**COL9A1 – Collagen alpha-1(IX) chain isoform 1 in Sus scrofa**

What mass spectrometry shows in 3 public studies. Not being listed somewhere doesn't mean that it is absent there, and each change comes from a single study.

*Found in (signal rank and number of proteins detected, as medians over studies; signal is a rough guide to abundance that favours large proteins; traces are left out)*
* articular cartilage [#4 of 520 (1 study)]
* cartilage [#10 of 54 (1 study)]
* granulosa cells [#830 of 3100 (1 study)]